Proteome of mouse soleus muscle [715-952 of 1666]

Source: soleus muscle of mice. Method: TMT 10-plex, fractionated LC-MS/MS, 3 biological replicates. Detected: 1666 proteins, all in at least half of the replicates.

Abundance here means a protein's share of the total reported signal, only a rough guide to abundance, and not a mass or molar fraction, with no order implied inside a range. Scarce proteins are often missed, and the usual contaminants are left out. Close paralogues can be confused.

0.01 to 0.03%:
  Acad9 (Complex I assembly factor ACAD9, mitochondrial)
  Acss1 (Acetyl-coenzyme A synthetase 2-like, mitochondrial)
  Afg3l2 (Mitochondrial inner membrane m-AAA protease component AFG3L2)
  Akr7a2 (Aflatoxin B1 aldehyde reductase member 2)
  Ank3 (Ankyrin-3)
  Anxa1 (Annexin A1)
  Anxa3 (Annexin A3)
  Apeh (Acylamino-acid-releasing enzyme)
  Apobec2 (C->U-editing enzyme APOBEC-2)
  Aprt (Adenine phosphoribosyltransferase)
  Arf3 (ADP-ribosylation factor 3)
  Arl6ip5 (PRA1 family protein 3)
  Arpc4 (Actin-related protein 2/3 complex subunit 4)
  Asrgl1 (Isoaspartyl peptidase/L-asparaginase)
  Atad3a (ATPase family AAA domain-containing protein 3A)
  Atp6v1a (V-type proton ATPase catalytic subunit A)
  Bcam (Basal cell adhesion molecule)
  Bcl2l13 (Bcl-2-like protein 13)
  Blmh (Bleomycin hydrolase)
  Blvrb (Flavin reductase (NADPH))
  Bzw2 (eIF5-mimic protein 1)
  Cab39 (Calcium-binding protein 39)
  Calu (Calumenin)
  Camk2g (Calcium/calmodulin-dependent protein kinase type II subunit gamma)
  Cap1 (Adenylyl cyclase-associated protein 1)
  Capns1 (Calpain small subunit 1)
  Capzb (F-actin-capping protein subunit beta)
  Carnmt1 (Carnosine N-methyltransferase)
  Cbr4 (3-oxoacyl-[acyl-carrier-protein] reductase)
  Cisd3 (CDGSH iron-sulfur domain-containing protein 3, mitochondrial)
  Cma1 (Chymase)
  Cmpk1 (UMP-CMP kinase)
  Cnbp (CCHC-type zinc finger nucleic acid binding protein)
  Cnn1 (Calponin-1)
  Col3a1 (Collagen alpha-1(III) chain)
  Col4a1 (Collagen alpha-1(IV) chain)
  Col5a2 (Collagen alpha-2(V) chain)
  Coq5 (2-methoxy-6-polyprenyl-1,4-benzoquinol methylase, mitochondrial)
  Coro6 (Coronin-6)
  Cox7a2 (Cytochrome c oxidase subunit 7A2, mitochondrial)
  Cpa3 (Mast cell carboxypeptidase A)
  Csde1 (Cold shock domain-containing protein E1)
  Cyb5r1 (NADH-cytochrome b5 reductase 1)
  Czib (CXXC motif containing zinc binding protein)
  Ddt (D-dopachrome decarboxylase)
  Ddx5 (Probable ATP-dependent RNA helicase DDX5)
  Ddx6 (Probable ATP-dependent RNA helicase DDX6)
  Dhdh (Trans-1,2-dihydrobenzene-1,2-diol dehydrogenase)
  Dnaja3 (DnaJ homolog subfamily A member 3, mitochondrial)
  Dysf (Dysferlin)
  Ehd4 (EH domain-containing protein 4)
  Eif2s3x (Eukaryotic translation initiation factor 2 subunit 3, X-linked)
  Eif3c (Eukaryotic translation initiation factor 3 subunit C)
  Eif3i (Eukaryotic translation initiation factor 3 subunit I)
  Eif4a1 (Eukaryotic initiation factor 4A-I)
  Eif4a2 (Eukaryotic initiation factor 4A-II)
  Eml2 (Echinoderm microtubule-associated protein-like 2)
  Eno2 (Gamma-enolase)
  Fabp5 (Fatty acid-binding protein 5)
  Fis1 (Mitochondrial fission 1 protein)
  Gfm1 (Elongation factor G, mitochondrial)
  Gps1 (COP9 signalosome complex subunit 1)
  Grpel1 (GrpE protein homolog 1, mitochondrial)
  Gspt1 (Eukaryotic peptide chain release factor GTP-binding subunit ERF3A)
  Gsr (Glutathione reductase, mitochondrial)
  H3c1 (Histone H3.1)
  Hars1 (Histidine--tRNA ligase, cytoplasmic)
  Hdlbp (Vigilin)
  Hnrnpa1 (Heterogeneous nuclear ribonucleoprotein A1)
  Hnrnpd (Heterogeneous nuclear ribonucleoprotein D0)
  Hnrnph1 (Heterogeneous nuclear ribonucleoprotein H)
  Hnrnpm (Heterogeneous nuclear ribonucleoprotein M)
  Hspb2 (Heat shock protein beta-2)
  Iars2 (Isoleucine--tRNA ligase, mitochondrial)
  Kif5b (Kinesin-1 heavy chain)
  Ktn1 (Kinectin)
  Kyat1 (Kynurenine--oxoglutarate transaminase 1)
  Lamp1 (Lysosome-associated membrane glycoprotein 1)
  Lmod2 (Leiomodin-2)
  Map2k6 (Dual specificity mitogen-activated protein kinase kinase 6)
  Map3k20 (Mitogen-activated protein kinase kinase kinase 20)
  Mccc1 (Methylcrotonoyl-CoA carboxylase subunit alpha, mitochondrial)
  Mccc2 (Methylcrotonoyl-CoA carboxylase beta chain, mitochondrial)
  Mcpt4 (Mast cell protease 4)
  Mcu (Calcium uniporter protein, mitochondrial)
  Metap2 (Methionine aminopeptidase 2)
  Mpi (Mannose-6-phosphate isomerase)
  Mthfd1 (C-1-tetrahydrofolate synthase, cytoplasmic)
  Mtx2 (Metaxin-2)
  Mvp (Major vault protein)
  Mylk (Myosin light chain kinase, smooth muscle)
  Myo18a (Unconventional myosin-XVIIIa)
  Nap1l4 (Nucleosome assembly protein 1-like 4)
  Nars1 (Asparagine--tRNA ligase, cytoplasmic)
  Ndufa3 (NADH dehydrogenase [ubiquinone] 1 alpha subcomplex subunit 3)
  Nid2 (Nidogen-2)
  Nit2 (Omega-amidase NIT2)
  Nqo1 (NAD(P)H dehydrogenase [quinone] 1)
  Nsfl1c (NSFL1 cofactor p47)
  Opa1 (Dynamin-like GTPase OPA1, mitochondrial)
  Pacsin2 (Protein kinase C and casein kinase substrate in neurons protein 2)
  Paics (Bifunctional phosphoribosylaminoimidazole carboxylase/phosphoribosylaminoimidazole succinocarboxamide synthetase)
  Pcp4l1 (Purkinje cell protein 4-like protein 1)
  Pdk4 ([Pyruvate dehydrogenase (acetyl-transferring)] kinase isozyme 4, mitochondrial)
  Pdpr (Pyruvate dehydrogenase phosphatase regulatory subunit, mitochondrial)
  Pgp (Glycerol-3-phosphate phosphatase)
  Pitrm1 (Presequence protease, mitochondrial)
  Plaa (Phospholipase A-2-activating protein)
  Plg (Plasminogen)
  Ppa2 (Inorganic pyrophosphatase 2, mitochondrial)
  Ppif (Peptidyl-prolyl cis-trans isomerase F, mitochondrial)
  Ppp1cb (Serine/threonine-protein phosphatase PP1-beta catalytic subunit)
  Ppp1r7 (Protein phosphatase 1 regulatory subunit 7)
  Prkaca (cAMP-dependent protein kinase catalytic subunit alpha)
  Psma2 (Proteasome subunit alpha type-2)
  Psma5 (Proteasome subunit alpha type-5)
  Psmb2 (Proteasome subunit beta type-2)
  Psmb4 (Proteasome subunit beta type-4)
  Psmb5 (Proteasome subunit beta type-5)
  Psmb6 (Proteasome subunit beta type-6)
  Psmc1 (26S proteasome regulatory subunit 4)
  Psmd14 (26S proteasome non-ATPase regulatory subunit 14)
  Ptges3 (Prostaglandin E synthase 3)
  Ptgr2 (Prostaglandin reductase 2)
  Pura (Transcriptional activator protein Pur-alpha)
  Rab2a (Ras-related protein Rab-2A)
  Rpl13a (Large ribosomal subunit protein uL13)
  Rpl22 (Large ribosomal subunit protein eL22)
  Rpl28 (Large ribosomal subunit protein eL28)
  Rpl3 (Large ribosomal subunit protein uL3)
  Rpl35a (Large ribosomal subunit protein eL33)
  Rpl36 (Large ribosomal subunit protein eL36)
  Rpl36a (Large ribosomal subunit protein eL42)
  Rps10 (Small ribosomal subunit protein eS10)
  Rps14 (Small ribosomal subunit protein uS11)
  Rps15a (Small ribosomal subunit protein uS8)
  Rps20 (Small ribosomal subunit protein uS10)
  Rps27 (Small ribosomal subunit protein eS27)
  Rtn2 (Reticulon-2)
  RTRAF (RNA transcription, translation and transport factor protein)
  S100a4 (Protein S100-A4)
  S100a6 (Protein S100-A6)
  Sars1 (Serine--tRNA ligase, cytoplasmic)
  Sbk2 (Serine/threonine-protein kinase SBK2)
  Scrn3 (Secernin-3)
  Sdr39u1 (Epimerase family protein SDR39U1)
  Sec22b (Vesicle-trafficking protein SEC22b)
  Serpina1d (Alpha-1-antitrypsin 1-4)
  Serpinc1 (Antithrombin-III)
  Serpinh1 (Serpin H1)
  Sgca (Alpha-sarcoglycan)
  Sgcb (Beta-sarcoglycan)
  Smpx (Small muscular protein)
  Sorbs1 (Sorbin and SH3 domain-containing protein 1)
  Srsf1 (Serine/arginine-rich splicing factor 1)
  Stat5b (Signal transducer and activator of transcription 5B)
  Stim1 (Stromal interaction molecule 1)
  Strap (Serine-threonine kinase receptor-associated protein)
  Sun2 (SUN domain-containing protein 2)
  Syncrip (Heterogeneous nuclear ribonucleoprotein Q)
  Taco1 (Translational activator of cytochrome c oxidase 1)
  Tfrc (Transferrin receptor protein 1)
  Timm13 (Mitochondrial import inner membrane translocase subunit Tim13)
  Timm8a1 (Mitochondrial import inner membrane translocase subunit Tim8 A)
  Tmpo (Lamina-associated polypeptide 2, isoforms beta/delta/epsilon/gamma)
  Tmsb4x (Thymosin beta-4)
  Tns3 (Tensin-3)
  Trip10 (Cdc42-interacting protein 4)
  Tsn (Translin)
  Txlnb (Beta-taxilin)
  Uggt1 (UDP-glucose:glycoprotein glucosyltransferase 1)
  Vars1 (Valine--tRNA ligase)
  Wfs1 (Wolframin)
  Ywhah (14-3-3 protein eta)
  Ywhaq (14-3-3 protein theta)

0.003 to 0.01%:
  Actr3 (Actin-related protein 3)
  Ak2 (Adenylate kinase 2, mitochondrial)
  Akr1b8 (Aldose reductase-related protein 2)
  Anp32a (Acidic leucine-rich nuclear phosphoprotein 32 family member A)
  Arl8b (ADP-ribosylation factor-like protein 8B)
  Camk2b (Calcium/calmodulin-dependent protein kinase type II subunit beta)
  Capn3 (Calpain-3)
  Cfh (Complement factor H)
  Cisd2 (CDGSH iron-sulfur domain-containing protein 2)
  Copb2 (Coatomer subunit beta')
  Crip1 (Cysteine-rich protein 1)
  Crip2 (Cysteine-rich protein 2)
  Cul5 (Cullin-5)
  Dctn1 (Dynactin subunit 1)
  Dctn2 (Dynactin subunit 2)
  Ddx1 (ATP-dependent RNA helicase DDX1)
  Diaph1 (Protein diaphanous homolog 1)
  Dnpep (Aspartyl aminopeptidase)
  Dpysl3 (Dihydropyrimidinase-related protein 3)
  Fam136a (Protein FAM136A)
  Fech (Ferrochelatase, mitochondrial)
  Glrx (Glutaredoxin-1)
  Gnai2 (Guanine nucleotide-binding protein G(i) subunit alpha-2)
  H1-4 (Histone H1.4)
  H2az1 (Histone H2A.Z)
  Hdhd2 (Haloacid dehalogenase-like hydrolase domain-containing protein 2)
  Hnrnpc (Heterogeneous nuclear ribonucleoproteins C1/C2)
  Ipo7 (Importin-7)
  Iqgap1 (Ras GTPase-activating-like protein IQGAP1)
  Lmod3 (Leiomodin-3)
  Map2k3 (Dual specificity mitogen-activated protein kinase kinase 3)
  Map2k4 (Dual specificity mitogen-activated protein kinase kinase 4)
  Mfge8 (Lactadherin)
  Mtfp1 (Mitochondrial fission process protein 1)
  Mtnd5 (NADH-ubiquinone oxidoreductase chain 5)
  Mybph (Myosin-binding protein H)
  Myom1 (Myomesin-1)
  Ndufb2 (NADH dehydrogenase [ubiquinone] 1 beta subcomplex subunit 2, mitochondrial)
  Nefh (Neurofilament heavy polypeptide)
  Nme1 (Nucleoside diphosphate kinase A)
  Otub1 (Ubiquitin thioesterase OTUB1)
  Oxsr1 (Serine/threonine-protein kinase OSR1)
  Palld (Palladin)
  Pdap1 (28 kDa heat- and acid-stable phosphoprotein)
  Pgls (6-phosphogluconolactonase)
  Phkg1 (Phosphorylase b kinase gamma catalytic chain, skeletal muscle/heart isoform)
  Pitpna (Phosphatidylinositol transfer protein alpha isoform)
  Pkia (cAMP-dependent protein kinase inhibitor alpha)
  Plpbp (Pyridoxal phosphate homeostasis protein)
  Psmd12 (26S proteasome non-ATPase regulatory subunit 12)
  Rmdn1 (Regulator of microtubule dynamics protein 1)
  Rpl18a (Large ribosomal subunit protein eL20)
  Rpl37a (Large ribosomal subunit protein eL43)
  Sec23a (Protein transport protein Sec23A)
  Skp1 (S-phase kinase-associated protein 1)
  Sncg (Gamma-synuclein)
  Spryd4 (SPRY domain-containing protein 4)
  Timm8b (Mitochondrial import inner membrane translocase subunit Tim8 B)
  Txn2 (Thioredoxin, mitochondrial)
  Ube2d3 (Ubiquitin-conjugating enzyme E2 D3)
  Vps29 (Vacuolar protein sorting-associated protein 29)
  Xpnpep1 (Xaa-Pro aminopeptidase 1)
  Ywhab (14-3-3 protein beta/alpha)